# Caenorhabditis elegans NOT2/NOT3/NOT5 C-terminal domain-containing protein (tag-153)

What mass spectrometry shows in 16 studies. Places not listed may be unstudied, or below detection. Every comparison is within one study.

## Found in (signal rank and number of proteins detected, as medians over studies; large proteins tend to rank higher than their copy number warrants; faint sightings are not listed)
young adult	rank 1100 of 5400 (1 study)
gonad	rank 1600 of 2500 (1 study)
whole organism	rank 2300 of 4500 (5 studies, 1500 to 3000)
whole animal	rank 2800 of 5000 (3 studies, 1800 to 3000)
whole body	rank 3100 of 5100 (3 studies, 2700 to 3300)

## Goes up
day 5 vs day 1 of adulthood, wild type — whole adult C. elegans worms — 4.6× (n=4)

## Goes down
day 6 vs day 0, wild type — insoluble protein aggregates from Caenorhabditis elegans — 27× (n=3)
daf-2(e1370) vs wild type, both at day 15 of adulthood — whole adult C. elegans worms — quantified only in WT day 15 (n=4)

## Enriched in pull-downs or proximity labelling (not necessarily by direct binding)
MEG-1::GFP pull-down vs untagged N2 control — anti-GFP pull-downs from embryos of Caenorhabditis elegans — 2.9× (n=2)
UV-crosslinked vs non-crosslinked oligo(dT) capture, vhl-1(ok161) mutant — oligo(dT) pull-downs from young adult vhl-1(ok161) mutant Caenorhabditis elegans worms — 25× (n=2)